**NADH:ubiquinone oxidoreductase subunit B4 (NDUFB4), Canis lupus**

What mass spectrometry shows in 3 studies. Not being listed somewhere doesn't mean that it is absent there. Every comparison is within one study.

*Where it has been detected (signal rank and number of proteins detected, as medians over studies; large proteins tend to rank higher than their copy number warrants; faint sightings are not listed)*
- endothelial colony-forming cells; rank 1600 of 7200 (1 study)

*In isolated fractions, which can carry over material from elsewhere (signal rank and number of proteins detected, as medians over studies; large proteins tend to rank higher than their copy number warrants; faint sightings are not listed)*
- distal colon, mucus; rank 760 of 3600 (1 study)
- jejunum, mucus; rank 880 of 3500 (1 study)

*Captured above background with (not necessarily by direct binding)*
- anti-GFP pull-downs from MDCK-C7 cells expressing tagged human claudins or GFP | claudin 10b pull-down vs GFP alone | quantified only in Claudin 10b (n=4)
- anti-GFP pull-downs from MDCK-C7 cells expressing tagged human claudins or GFP | claudin 18.1 pull-down vs GFP alone | quantified only in Claudin 18.1 (n=4)
- anti-GFP pull-downs from MDCK-C7 cells expressing tagged human claudins or GFP | claudin 18.2 pull-down vs GFP alone | 2.5-fold (n=4)